# Proteins in the mouse left ventricle two days after sham heart surgery (1 to 228 of 5035)

Ten-week-old male mice underwent a sham operation, the control procedure for a cardiac ischemia/reperfusion model, in which the chest is opened but the coronary artery is not occluded. Two days later the hearts were removed and the left ventricle was lysed in a polysome buffer. Proteins were measured by isobaric-tag mass spectrometry.

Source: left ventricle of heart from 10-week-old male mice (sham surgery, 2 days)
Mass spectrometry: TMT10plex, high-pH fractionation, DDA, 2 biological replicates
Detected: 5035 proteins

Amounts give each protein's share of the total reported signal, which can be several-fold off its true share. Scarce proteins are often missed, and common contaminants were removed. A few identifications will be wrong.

Aco2 (Aconitate hydratase, mitochondrial): 0.74%; Hadha (Trifunctional enzyme subunit alpha, mitochondrial): 0.73%; Atp5f1b (ATP synthase F(1) complex catalytic subunit beta, mitochondrial): 0.7%; Idh2 (Isocitrate dehydrogenase [NADP], mitochondrial): 0.53%; Ryr2 (Ryanodine receptor 2): 0.52%; Ckmt2 (Creatine kinase S-type, mitochondrial): 0.51%; Hadhb (Trifunctional enzyme subunit beta, mitochondrial): 0.48%; Dync1h1 (Cytoplasmic dynein 1 heavy chain 1): 0.46%; Slc25a4 (ADP/ATP translocase 1): 0.44%; Acsl1 (Long-chain-fatty-acid--CoA ligase 1): 0.43%; Mdh2 (Malate dehydrogenase, mitochondrial): 0.43%; Etfa (Electron transfer flavoprotein subunit alpha, mitochondrial): 0.42%; Hspd1 (60 kDa heat shock protein, mitochondrial): 0.42%; Mb (Myoglobin): 0.4%; Pdhb (Pyruvate dehydrogenase E1 component subunit beta, mitochondrial): 0.39%; ENSMUSP00000027153.5 (acyl-Coenzyme A dehydrogenase, long-chain): 0.38%.
Mdh1 (Malate dehydrogenase, cytoplasmic): 0.38%; Sdhb (Succinate dehydrogenase [ubiquinone] iron-sulfur subunit, mitochondrial): 0.38%; ENSMUSP00000107058.3 (myosin binding protein C, cardiac): 0.37%; ENSMUSP00000033842.3 (myomesin 2): 0.36%; Acadvl (Very long-chain specific acyl-CoA dehydrogenase, mitochondrial): 0.36%; Hspa9 (Stress-70 protein, mitochondrial): 0.36%; Ndufs1 (NADH-ubiquinone oxidoreductase 75 kDa subunit, mitochondrial): 0.36%; Pygm (Glycogen phosphorylase, muscle form): 0.35%; Acaa2 (3-ketoacyl-CoA thiolase, mitochondrial): 0.35%; Fabp3 (Fatty acid-binding protein, heart): 0.35%; ENSMUSP00000090633.2 (AHNAK nucleoprotein (desmoyokin)): 0.33%; Ogdh (2-oxoglutarate dehydrogenase complex component E1): 0.33%; Eno3 (Beta-enolase): 0.31%; Pygb (Glycogen phosphorylase, brain form): 0.31%; ENSMUSP00000096753.3 (nicotinamide nucleotide transhydrogenase): 0.31%; Srl (Sarcalumenin): 0.3%.
Fh (Fumarate hydratase, mitochondrial): 0.3%; Lrpprc (Leucine-rich PPR motif-containing protein, mitochondrial): 0.3%; Sucla2 (Succinate--CoA ligase [ADP-forming] subunit beta, mitochondrial): 0.3%; Myom1 (Myomesin-1): 0.29%; Vwa8 (von Willebrand factor A domain-containing protein 8): 0.29%; Sdha (Succinate dehydrogenase [ubiquinone] flavoprotein subunit, mitochondrial): 0.29%; Acadm (Medium-chain specific acyl-CoA dehydrogenase, mitochondrial): 0.27%; Pdha1 (Pyruvate dehydrogenase E1 component subunit alpha, somatic form, mitochondrial): 0.27%; Etfb (Electron transfer flavoprotein subunit beta): 0.26%; Etfdh (Electron transfer flavoprotein-ubiquinone oxidoreductase, mitochondrial): 0.25%; Acat1 (Acetyl-CoA acetyltransferase, mitochondrial): 0.25%; Oxct1 (Succinyl-CoA:3-ketoacid coenzyme A transferase 1, mitochondrial): 0.25%; Slc25a3 (Solute carrier family 25 member 3): 0.25%; Hspa8 (Heat shock cognate 71 kDa protein): 0.24%; Pgk1 (Phosphoglycerate kinase 1): 0.24%; Uqcrc2 (Cytochrome b-c1 complex subunit 2, mitochondrial): 0.23%.
Hspa5 (Endoplasmic reticulum chaperone BiP): 0.23%; Vcl (Vinculin): 0.23%; Got2 (Aspartate aminotransferase, mitochondrial): 0.22%; Idh3a (Isocitrate dehydrogenase [NAD] subunit alpha, mitochondrial): 0.22%; Anxa6 (Annexin A6): 0.22%; Flnc (Filamin-C): 0.21%; Ndufv1 (NADH dehydrogenase [ubiquinone] flavoprotein 1, mitochondrial): 0.21%; Atp5pb (ATP synthase peripheral stalk subunit b, mitochondrial): 0.21%; Naca (Nascent polypeptide-associated complex subunit alpha, muscle-specific form): 0.21%; Tufm (Elongation factor Tu, mitochondrial): 0.21%; Cox6c (Cytochrome c oxidase subunit 6C): 0.2%; Atp5pd (ATP synthase peripheral stalk subunit d, mitochondrial): 0.2%; Ndufs2 (NADH dehydrogenase [ubiquinone] iron-sulfur protein 2, mitochondrial): 0.2%; Pgm1 (Phosphoglucomutase-1): 0.2%; Echs1 (Enoyl-CoA hydratase, mitochondrial): 0.2%; Dld (Dihydrolipoyl dehydrogenase, mitochondrial): 0.2%.
Dlat (Dihydrolipoyllysine-residue acetyltransferase component of pyruvate dehydrogenase complex, mitochondrial): 0.2%; Uqcrc1 (Cytochrome b-c1 complex subunit 1, mitochondrial): 0.19%; Vdac1 (Non-selective voltage-gated ion channel VDAC1): 0.19%; Hadh (Hydroxyacyl-coenzyme A dehydrogenase, mitochondrial): 0.19%; Eef2 (Elongation factor 2): 0.19%; Cs (Citrate synthase, mitochondrial): 0.19%; Hsp90ab1 (Heat shock protein HSP 90-beta): 0.19%; Fabp4 (Fatty acid-binding protein, adipocyte): 0.19%; Tln1 (Talin-1): 0.19%; Decr1 (2,4-dienoyl-CoA reductase [(3E)-enoyl-CoA-producing], mitochondrial): 0.19%; ENSMUSP00000083211.3 (glioblastoma amplified sequence): 0.19%; Atp1a1 (Sodium/potassium-transporting ATPase subunit alpha-1): 0.19%; Cpt2 (Carnitine O-palmitoyltransferase 2, mitochondrial): 0.19%; ENSMUSP00000090895.3 (hemoglobin alpha, adult chain 2): 0.19%; Vcp (Transitional endoplasmic reticulum ATPase): 0.19%; Plin4 (Perilipin-4): 0.18%.
Ldhb (L-lactate dehydrogenase B chain): 0.18%; C3 (Complement C3): 0.18%; ENSMUSP00000020630.7 (heat shock protein 4): 0.18%; Opa1 (Dynamin-like GTPase OPA1, mitochondrial): 0.18%; Atp5po (ATP synthase peripheral stalk subunit OSCP, mitochondrial): 0.18%; Ndufa9 (NADH dehydrogenase [ubiquinone] 1 alpha subcomplex subunit 9, mitochondrial): 0.18%; Ak1 (Adenylate kinase isoenzyme 1): 0.17%; Vim (Vimentin): 0.17%; Pfkm (ATP-dependent 6-phosphofructokinase, muscle type): 0.17%; Slc25a13 (Electrogenic aspartate/glutamate antiporter SLC25A13, mitochondrial): 0.17%; Hibch (3-hydroxyisobutyryl-CoA hydrolase, mitochondrial): 0.17%; Tpi1 (Triosephosphate isomerase): 0.17%; Gpi (Glucose-6-phosphate isomerase): 0.17%; Cpt1b (Carnitine O-palmitoyltransferase 1, muscle isoform): 0.16%; Got1 (Aspartate aminotransferase, cytoplasmic): 0.16%; Ivd (Isovaleryl-CoA dehydrogenase, mitochondrial): 0.16%.
Cltc (Clathrin heavy chain 1): 0.16%; Casq2 (Calsequestrin-2): 0.16%; Msn (Moesin): 0.16%; Pcca (Propionyl-CoA carboxylase alpha chain, mitochondrial): 0.15%; Ndufa10 (NADH dehydrogenase [ubiquinone] 1 alpha subcomplex subunit 10, mitochondrial): 0.15%; Pccb (Propionyl-CoA carboxylase beta chain, mitochondrial): 0.15%; Acads (Short-chain specific acyl-CoA dehydrogenase, mitochondrial): 0.15%; Crat (Carnitine O-acetyltransferase): 0.15%; Slc25a12 (Electrogenic aspartate/glutamate antiporter SLC25A12, mitochondrial): 0.15%; Dsp (Desmoplakin): 0.15%; ENSMUSP00000044012.7 (amylo-1,6-glucosidase, 4-alpha-glucanotransfer): 0.15%; Dmd (Dystrophin): 0.14%; Ndufv2 (NADH dehydrogenase [ubiquinone] flavoprotein 2, mitochondrial): 0.14%; ENSMUSP00000145292.1 (dysferlin): 0.14%; Aldh6a1 (Methylmalonate-semialdehyde/malonate-semialdehyde dehydrogenase [acylating], mitochondrial): 0.14%; Mccc1 (Methylcrotonoyl-CoA carboxylase subunit alpha, mitochondrial): 0.14%.
Ech1 (Delta(3,5)-Delta(2,4)-dienoyl-CoA isomerase, mitochondrial): 0.14%; Apoa1 (Apolipoprotein A-I): 0.14%; ENSMUSP00000038961.2 (predicted gene 11273): 0.14%; Mmut (Methylmalonyl-CoA mutase, mitochondrial): 0.13%; Aifm1 (Apoptosis-inducing factor 1, mitochondrial): 0.13%; ENSMUSP00000022480.7 (oxoglutarate dehydrogenase-like): 0.13%; Hk1 (Hexokinase-1): 0.13%; ENSMUSP00000024946.5 (enoyl-Coenzyme A delta isomerase 1): 0.13%; Eef1a2 (Elongation factor 1-alpha 2): 0.13%; ENSMUSP00000117805.1 (nebulette): 0.13%; Ndufa12 (NADH dehydrogenase [ubiquinone] 1 alpha subcomplex subunit 12): 0.13%; Acss1 (Acetyl-coenzyme A synthetase 2-like, mitochondrial): 0.13%; Uba1 (Ubiquitin-like modifier-activating enzyme 1): 0.13%; Anxa5 (Annexin A5): 0.13%; ENSMUSP00000138308.1 (dystonin): 0.13%; Prdx1 (Peroxiredoxin-1): 0.12%.
Hsp90b1 (Endoplasmin): 0.12%; Ndufb10 (NADH dehydrogenase [ubiquinone] 1 beta subcomplex subunit 10): 0.12%; Lonp1 (Lon protease homolog, mitochondrial): 0.12%; Myh6 (Myosin-6): 0.12%; Cyc1 (Cytochrome c1, heme protein, mitochondrial): 0.12%; Eprs1 (Bifunctional glutamate/proline--tRNA ligase): 0.12%; Aldh2 (Aldehyde dehydrogenase, mitochondrial): 0.12%; Phb2 (Prohibitin-2): 0.12%; ENSMUSP00000016072.5 (ribosome binding protein 1): 0.12%; ENSMUSP00000028892.4 (isocitrate dehydrogenase 3 (NAD+) beta): 0.12%; Afg3l2 (Mitochondrial inner membrane m-AAA protease component AFG3L2): 0.12%; Trap1 (Heat shock protein 75 kDa, mitochondrial): 0.12%; Npepps (Puromycin-sensitive aminopeptidase): 0.12%; Ppp2r1a (Serine/threonine-protein phosphatase 2A 65 kDa regulatory subunit A alpha isoform): 0.12%; Anxa2 (Annexin A2): 0.12%; Ndufs3 (NADH dehydrogenase [ubiquinone] iron-sulfur protein 3, mitochondrial): 0.12%.
Ywhae (14-3-3 protein epsilon): 0.11%; Pzp (Pregnancy zone protein): 0.11%; Ehd4 (EH domain-containing protein 4): 0.11%; Hsdl2 (Hydroxysteroid dehydrogenase-like protein 2): 0.11%; Ndufa4 (Cytochrome c oxidase subunit NDUFA4): 0.11%; Aldh4a1 (Delta-1-pyrroline-5-carboxylate dehydrogenase, mitochondrial): 0.11%; Ldha (L-lactate dehydrogenase A chain): 0.11%; ENSMUSP00000042095.3 (serine (or cysteine) peptidase inhibitor,): 0.11%; Ehd1 (EH domain-containing protein 1): 0.11%; Ndufa8 (NADH dehydrogenase [ubiquinone] 1 alpha subcomplex subunit 8): 0.11%; Serpinb6 (Serpin B6): 0.11%; Letm1 (Mitochondrial proton/calcium exchanger protein): 0.11%; Ugp2 (UTP--glucose-1-phosphate uridylyltransferase): 0.11%; ENSMUSP00000087756.3 (myosin, heavy polypeptide 11, smooth muscle): 0.11%; Iars2 (Isoleucine--tRNA ligase, mitochondrial): 0.11%; Trim72 (Tripartite motif-containing protein 72): 0.11%.
Cox4i1 (Cytochrome c oxidase subunit 4 isoform 1, mitochondrial): 0.11%; Prdx2 (Peroxiredoxin-2): 0.1%; Ndufc2 (NADH dehydrogenase [ubiquinone] 1 subunit C2): 0.1%; Glud1 (Glutamate dehydrogenase 1, mitochondrial): 0.1%; Hsp90aa1 (Heat shock protein HSP 90-alpha): 0.1%; P4hb (Protein disulfide-isomerase): 0.1%; Selenbp1 (Methanethiol oxidase): 0.1%; Slc25a5 (ADP/ATP translocase 2): 0.099%; Akr1b1 (Aldo-keto reductase family 1 member B1): 0.099%; Pdhx (Pyruvate dehydrogenase protein X component, mitochondrial): 0.099%; Pdcd6ip (Programmed cell death 6-interacting protein): 0.097%; Dlst (Dihydrolipoyllysine-residue succinyltransferase component of 2-oxoglutarate dehydrogenase complex, mitochondrial): 0.097%; Nrap (Nebulin-related-anchoring protein): 0.096%; Ephx2 (Bifunctional epoxide hydrolase 2): 0.096%; Hnrnpu (Heterogeneous nuclear ribonucleoprotein U): 0.095%; Flna (Filamin-A): 0.095%.
Pdia3 (Protein disulfide-isomerase A3): 0.095%; Gsto1 (Glutathione S-transferase omega-1): 0.095%; Gfm1 (Elongation factor G, mitochondrial): 0.094%; Atad3a (ATPase family AAA domain-containing protein 3A): 0.094%; Cct5 (T-complex protein 1 subunit epsilon): 0.094%; Phb1 (Prohibitin 1): 0.093%; Ctnna1 (Catenin alpha-1): 0.093%; Fga (Fibrinogen alpha chain): 0.092%; Eci2 (Enoyl-CoA delta isomerase 2): 0.092%; Gstk1 (Glutathione S-transferase kappa 1): 0.092%; Prdx5 (Peroxiredoxin-5, mitochondrial): 0.092%; Acad9 (Complex I assembly factor ACAD9, mitochondrial): 0.091%; Ndufa6 (NADH dehydrogenase [ubiquinone] 1 alpha subcomplex subunit 6): 0.091%; ENSMUSP00000097561.2 (titin): 0.091%; Slc25a11 (Mitochondrial 2-oxoglutarate/malate carrier protein): 0.09%; Gstp1 (Glutathione S-transferase P 1): 0.09%.
Acot13 (Acyl-coenzyme A thioesterase 13): 0.089%; Lmna (Prelamin-A/C): 0.089%; ENSMUSP00000076623.5 (dynactin 1): 0.089%; Suclg2 (Succinate--CoA ligase [GDP-forming] subunit beta, mitochondrial): 0.089%; Hspa4l (Heat shock 70 kDa protein 4L): 0.089%; Tomm70 (Mitochondrial import receptor subunit TOM70): 0.089%; Cand2 (Cullin-associated NEDD8-dissociated protein 2): 0.089%; Mug1 (Murinoglobulin-1): 0.088%; Atp1a2 (Sodium/potassium-transporting ATPase subunit alpha-2): 0.088%; Ndufa13 (NADH dehydrogenase [ubiquinone] 1 alpha subcomplex subunit 13): 0.087%; Mvp (Major vault protein): 0.087%; Ehd2 (EH domain-containing protein 2): 0.087%; Clybl (Citramalyl-CoA lyase, mitochondrial): 0.087%; Ndufb5 (NADH dehydrogenase [ubiquinone] 1 beta subcomplex subunit 5, mitochondrial): 0.085%; Cct8 (T-complex protein 1 subunit theta): 0.085%; ENSMUSP00000084361.5 (SPEG complex locus): 0.085%.
Glod4 (Glyoxalase domain-containing protein 4): 0.084%; Bdh1 (D-beta-hydroxybutyrate dehydrogenase, mitochondrial): 0.084%; Hpx (Hemopexin): 0.083%; Tgm2 (Protein-glutamine gamma-glutamyltransferase 2): 0.083%; Slc25a20 (Mitochondrial carnitine/acylcarnitine carrier protein): 0.082%; Stip1 (Stress-induced-phosphoprotein 1): 0.082%; Myh9 (Myosin-9): 0.082%; Canx (Calnexin): 0.082%; Idh1 (Isocitrate dehydrogenase [NADP] cytoplasmic): 0.082%; Psmc2 (26S proteasome regulatory subunit 7): 0.082%; Cavin1 (Caveolae-associated protein 1): 0.082%; Hdlbp (Vigilin): 0.082%; Des (Desmin): 0.082%; Actn2 (Alpha-actinin-2): 0.081%; Park7 (Parkinson disease protein 7 homolog): 0.081%; ENSMUSP00000035272.8 (talin 2): 0.081%.
Idh3g (Isocitrate dehydrogenase [NAD] subunit gamma 1, mitochondrial): 0.081%; Tns1 (Tensin-1): 0.081%; Atp5me (ATP synthase F(0) complex subunit e, mitochondrial): 0.081%; Eef1g (Elongation factor 1-gamma): 0.081%.

Mitochondrial enzymes of fatty-acid oxidation, the citric acid cycle and oxidative phosphorylation dominate the list, together with heart-type proteins such as myoglobin, heart fatty-acid-binding protein, mitochondrial creatine kinase and the ryanodine receptor RyR2, as expected for working myocardium. The sample was a buffer lysate rather than a fully solubilized homogenate, which may explain why core myofilament proteins such as myosin and actin do not lead the ranking.